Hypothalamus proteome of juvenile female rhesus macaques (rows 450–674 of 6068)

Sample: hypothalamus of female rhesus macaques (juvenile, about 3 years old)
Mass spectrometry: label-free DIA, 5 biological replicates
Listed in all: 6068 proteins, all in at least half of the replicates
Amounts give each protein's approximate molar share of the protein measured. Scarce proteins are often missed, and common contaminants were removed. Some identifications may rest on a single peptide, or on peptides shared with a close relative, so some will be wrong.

| Gene or accession | Protein name | Share (ppm) |
| --- | --- | --- |
| HAPLN2 | Hyaluronan and proteoglycan link protein 2 | 250 |
| HSPA4L | Heat shock 70 kDa protein 4L | 250 |
| F6XR95 |  | 250 |
| VAPA | Vesicle-associated membrane protein-associated protein A | 250 |
| EGK_12791 | Carboxylic ester hydrolase | 250 |
| A0A1D5Q3M7 |  | 250 |
| F1D882 | Anti-quaternary epitope monoclonal antibody heavy chain | 250 |
| ST13 | ST13 Hsp70 interacting protein | 250 |
| AP2A2 | AP-2 complex subunit alpha | 250 |
| BCAS1 | Brain enriched myelin associated protein 1 | 240 |
| CSTB | Cystatin-B | 240 |
| A0A1D5Q361 |  | 240 |
| AKR1B1 | aldose reductase | 240 |
| PDXP | Chronophin | 240 |
| F7FLE8 |  | 240 |
| EGK_08747 | Contactin-associated protein 1 | 240 |
| HPCAL4 | Hippocalcin-like protein 4 | 240 |
| H9Z595 |  | 240 |
| HSPA4 | Heat shock 70 kDa protein 4 | 240 |
| EGK_21185 | NAD(P) transhydrogenase, mitochondrial | 240 |
| EGK_17229 | Calnexin | 240 |
| GNG12 | Guanine nucleotide-binding protein subunit gamma | 240 |
| F6UFR3 |  | 240 |
| CCT4 | T-complex protein 1 subunit delta | 240 |
| PDXK | Pyridoxal kinase | 240 |
| A0A1D5RBF7 |  | 240 |
| LOC720791 | Ribonuclease inhibitor | 240 |
| A0A1D5R8D1 |  | 230 |
| CCT5 | T-complex protein 1 subunit epsilon | 230 |
| AKR1B10 | Aldo-keto reductase family 1 member B10 | 230 |
| EGK_18389 | Acylphosphatase | 230 |
| SEPTIN3 | Neuronal-specific septin-3 | 230 |
| RAB5C | small monomeric GTPase | 230 |
| HRSP12 | 2-iminobutanoate/2-iminopropanoate deaminase | 230 |
| CALR | Calreticulin | 230 |
| A0A1D5RJI4 |  | 230 |
| IMMT | MICOS complex subunit MIC60 | 230 |
| MYL6 | Myosin light polypeptide 6 | 230 |
| F6WYP5 |  | 230 |
| A0A1D5R167 |  | 230 |
| CYC1 | Cytochrome c1, heme protein, mitochondrial | 230 |
| AP1B1 | AP complex subunit beta | 230 |
| Q7JHP8 | Transporter | 230 |
| HEPACAM | Hepatic and glial cell adhesion molecule | 230 |
| RAB7A | Ras-related protein Rab-7a | 230 |
| A0A1D5QT60 |  | 230 |
| GNAI1 | Guanine nucleotide-binding protein G(i) subunit alpha-1 | 230 |
| EGK_04544 | Peptidyl-prolyl cis-trans isomerase | 230 |
| CCT2 | T-complex protein 1 subunit beta | 220 |
| MGST3 | Glutathione S-transferase 3, mitochondrial | 220 |
| OPCML | Opioid binding protein/cell adhesion molecule like | 220 |
| PPIB | Peptidyl-prolyl cis-trans isomerase | 220 |
| CAMK2D | calcium/calmodulin-dependent protein kinase | 220 |
| ARPC4 | Actin-related protein 2/3 complex subunit 4 | 220 |
| FXYD7 | FXYD domain-containing ion transport regulator | 220 |
| DMTN | Dematin | 220 |
| ATP2A2 | Calcium-transporting ATPase | 220 |
| NAPG | Gamma-soluble NSF attachment protein | 220 |
| CFL2 | Cofilin-2 | 220 |
| NDUFS5 | NADH dehydrogenase [ubiquinone] iron-sulfur protein 5 | 220 |
| COTL1 | Coactosin-like protein | 220 |
| LOC708660 | Ubiquinol-cytochrome c reductase hinge protein | 220 |
| A0A1D5Q9M8 |  | 220 |
| ETFA | Electron transfer flavoprotein subunit alpha | 220 |
| A0A1D5QX99 |  | 220 |
| TCP1 | T-complex protein 1 subunit alpha | 210 |
| NDUFS2 | NADH dehydrogenase [ubiquinone] iron-sulfur protein 2, mitochondrial | 210 |
| OGDH | 2-oxoglutarate dehydrogenase complex component E1 | 210 |
| DCTN2 | Dynactin subunit 2 | 210 |
| EGK_17428 | Creatine kinase U-type, mitochondrial | 210 |
| VPS4A | Beta-2-syntrophin | 210 |
| ACSL4 | long-chain-fatty-acid--CoA ligase | 210 |
| PFN2 | Profilin | 210 |
| F6VS17 |  | 210 |
| F6QN95 |  | 210 |
| GSTM2 | Glutathione S-transferase | 210 |
| EGK_07541 | Clathrin light chain | 210 |
| GLS | glutaminase | 210 |
| ALDH6A1 | Methylmalonate-semialdehyde/malonate-semialdehyde dehydrogenase [acylating], mitochondrial | 210 |
| KRAS | small monomeric GTPase | 210 |
| A0A1D5R1M9 | S-phase kinase-associated protein 1 | 210 |
| F7HAK4 |  | 210 |
| OXCT1 | Succinyl-CoA:3-ketoacid-coenzyme A transferase | 200 |
| RAB10 | small monomeric GTPase | 200 |
| HAGH | Hydroxyacylglutathione hydrolase, mitochondrial | 200 |
| AHCY | Adenosylhomocysteinase | 200 |
| HNRNPH1 | Heteroous nuclear ribonucleoprotein H1 | 200 |
| GMFB | Glia maturation factor | 200 |
| AKR1C1 | Aldo-keto reductase family 1 member C1 | 200 |
| HSPH1 | Heat shock protein 105 kDa | 200 |
| IDH3B | Isocitrate dehydrogenase [NAD] subunit, mitochondrial | 200 |
| ADH5 | S-(hydroxymethyl)glutathione dehydrogenase | 200 |
| DNM2 | Dynamin-2 | 200 |
| RAP2B | Ras-related protein Rap-2 | 200 |
| EGK_19091 | Carbonic anhydrase | 200 |
| A0A1D5QVT4 |  | 200 |
| ADD2 | Adducin 2 | 200 |
| RAP1GDS1 | Rap1 GTPase-GDP dissociation stimulator 1 | 190 |
| H9H2N4 |  | 190 |
| ATP6V1H | V-type proton ATPase subunit H | 190 |
| LIMK1 | LIM domain kinase 1 | 190 |
| CALCOCO1 | Calcium-binding and coiled-coil domain-containing protein 1 | 190 |
| ATP8 | ATP synthase complex subunit 8 | 190 |
| EGK_13297 | Synaptojanin-1 | 190 |
| SFXN3 | Sidoreflexin | 190 |
| GDAP1 | Ganglioside-induced differentiation-associated protein 1 | 190 |
| HNRNPD | Heterogeneous nuclear ribonucleoprotein D0 | 190 |
| SVIP | Small VCP interacting protein | 190 |
| USMG5 | Up-regulated during skeletal muscle growth protein 5 | 190 |
| F7DV12 |  | 190 |
| AUH | AU RNA binding methylglutaconyl-CoA hydratase | 190 |
| FABP5 | Fatty acid binding protein 5 | 190 |
| CLTCL1 | Clathrin heavy chain | 190 |
| H2AC21 | Histone H2A | 190 |
| TMOD2 | Tropomodulin 2 | 190 |
| S100A6 | Protein S100 | 190 |
| APOA1BP | NAD(P)H-hydrate epimerase | 190 |
| A0A1D5QSH8 | MICOS complex subunit MIC13 | 180 |
| RBM45 | RNA-binding protein 45 | 180 |
| ACTR1A | Actin related protein 1A | 180 |
| F7HJ40 |  | 180 |
| CAP2 | Adenylyl cyclase-associated protein | 180 |
| H1-4 | H1.4 linker histone, cluster member | 180 |
| SCAMP5 | Secretory carrier-associated membrane protein | 180 |
| ACTR3 | Actin-related protein 3 | 180 |
| EGK_10515 | Tubulin-folding cofactor B | 180 |
| ALDH9A1 | 4-trimethylaminobutyraldehyde dehydrogenase | 180 |
| A0A1D5Q6M3 |  | 180 |
| SEPTIN6 | Septin | 180 |
| CCT7 | T-complex protein 1 subunit eta | 180 |
| FBXO2 | F-box protein 2 | 180 |
| SAT2 | Spermidine/spermine N1-acetyltransferase family member 2 | 170 |
| SLC17A6 | Solute carrier family 17 member 6 | 170 |
| CPNE6 | Copine-6 | 170 |
| GAMT | Guanidinoacetate N-methyltransferase | 170 |
| EGK_14372 | A-type potassium channel modulatory protein DPP6 | 170 |
| GAD2 | Glutamate decarboxylase 2 | 170 |
| IMPA1 | Inositol-1-monophosphatase | 170 |
| F7C5P6 |  | 170 |
| F6Y7M3 |  | 170 |
| TOMM20 | Mitochondrial import receptor subunit TOM20 homolog | 170 |
| TMEM65 | Transmembrane protein 65 | 170 |
| TST | Sulfurtransferase | 170 |
| ARPC1A | Actin-related protein 2/3 complex subunit | 170 |
| PPP1R7 | Protein phosphatase 1 regulatory subunit 7 | 170 |
| PRAF2 | PRA1 family protein | 170 |
| OTUB1 | Ubiquitin thioesterase OTUB1 | 170 |
| FAHD2A | Fumarylacetoacetate hydrolase domain containing 2A | 170 |
| SEPTIN4 | Septin 4 | 170 |
| H9Z620 |  | 170 |
| EGK_16080 | Peptidyl-prolyl cis-trans isomerase | 170 |
| DYNLRB1 | Dynein light chain roadblock | 170 |
| CAPZB | F-actin-capping protein subunit beta | 170 |
| OXT | Oxytocin-neurophysin 1 | 170 |
| A0A1D5R8E2 |  | 170 |
| A0A1D5QLC1 |  | 170 |
| F7HCD8 |  | 170 |
| EGK_01062 | Adenosylhomocysteinase | 170 |
| TPM1 | Tropomyosin 1 | 170 |
| HRAS | small monomeric GTPase | 170 |
| A0A1D5RL49 |  | 170 |
| AKR1E2 | 1,5-anhydro-D-fructose reductase | 160 |
| ATP6V1C1 | V-type proton ATPase subunit C | 160 |
| AMPD2 | AMP deaminase | 160 |
| PRKACA | cAMP-dependent protein kinase catalytic subunit alpha | 160 |
| GSTO1 | Glutathione S-transferase omega | 160 |
| LAP3 | Cytosol aminopeptidase | 160 |
| F7EJW4 | NADH dehydrogenase [ubiquinone] iron-sulfur protein 5 | 160 |
| SAMM50 | SAMM50 sorting and assembly machinery component | 160 |
| NDUFA12 | NADH dehydrogenase [ubiquinone] 1 alpha subcomplex subunit 12 | 160 |
| GET3 | Guided entry of tail-anchored proteins factor 3, ATPase | 160 |
| FKBP1A | peptidylprolyl isomerase | 160 |
| SSBP1 | Single-stranded DNA-binding protein, mitochondrial | 160 |
| NAAA | N-acylethanolamine-hydrolyzing acid amidase | 160 |
| TPM4 | Tropomyosin 4 | 160 |
| GSTM3 | Glutathione S-transferase | 160 |
| CACYBP | Calcyclin-binding protein | 160 |
| LMNB2 | Lamin-B2 | 160 |
| CAMK2B | calcium/calmodulin-dependent protein kinase | 160 |
| ADD3 | Gamma-adducin isoform b | 160 |
| GJA8 | Gap junction protein | 150 |
| A0A1D5RKZ4 |  | 150 |
| Q9TS71 | CALRETICULIN=RUBELLA virus RNA binding protein | 150 |
| PITHD1 | PITH domain-containing protein 1 | 150 |
| EEF2 | Elongation factor 2 | 150 |
| NCAN | Neurocan core protein | 150 |
| A0A1D5R9W4 |  | 150 |
| EHD1 | EH domain-containing protein 1 | 150 |
| A0A1D5QFW0 |  | 150 |
| ACLY | ATP-citrate synthase | 150 |
| OAT | Ornithine aminotransferase | 150 |
| NDUFB6 | NADH dehydrogenase [ubiquinone] 1 beta subcomplex subunit 6 | 150 |
| PAFAH1B1 | Platelet-activating factor acetylhydrolase IB subunit alpha | 150 |
| F6T0Z6 |  | 150 |
| RAB3C | Ras-related protein Rab-3 | 150 |
| CMPK1 | UMP-CMP kinase | 150 |
| STX7 | Syntaxin-7 | 150 |
| SYN3 | Synapsin III | 150 |
| MIA3 | Transport and Golgi organization protein 1 homolog | 150 |
| HADH | Hydroxyacyl-coenzyme A dehydrogenase, mitochondrial | 150 |
| NDUFB4 | NADH dehydrogenase [ubiquinone] 1 beta subcomplex subunit 4 | 150 |
| A0A1D5QTJ0 |  | 150 |
| GLS2 | glutaminase | 150 |
| A0A1D5Q182 |  | 150 |
| ATP2B4 | Calcium-transporting ATPase | 150 |
| PPP1CA | Serine/threonine-protein phosphatase | 150 |
| RAD23B | UV excision repair protein RAD23 | 150 |
| SLC32A1 | Vesicular inhibitory amino acid transporter | 150 |
| VPS35 | Vacuolar protein sorting-associated protein 35 | 150 |
| STMN2 | Stathmin | 150 |
| F7HS46 |  | 140 |
| PSMA1 | Proteasome subunit alpha type | 140 |
| USP5 | Ubiquitin carboxyl-terminal hydrolase | 140 |
| GNAQ | Guanine nucleotide-binding protein subunit alpha | 140 |
| ARPC3 | Actin-related protein 2/3 complex subunit 3 | 140 |
| A0A1D5R907 |  | 140 |
| ATP5PF | ATP synthase peripheral stalk subunit F6, mitochondrial | 140 |
| A0A1D5QZP3 |  | 140 |
| PGM2L1 | Glucose 1,6-bisphosphate synthase | 140 |
| DCLK1 | Serine/threonine-protein kinase DCLK1 | 140 |
| RPL12 | Large ribosomal subunit protein uL11 | 140 |
| GPM6B | Glycoprotein M6B | 140 |
| ARPC2 | Arp2/3 complex 34 kDa subunit | 140 |
| HNRNPU | Heterogeneous nuclear ribonucleoprotein U | 140 |
| CAPZA2 | F-actin-capping protein subunit alpha | 140 |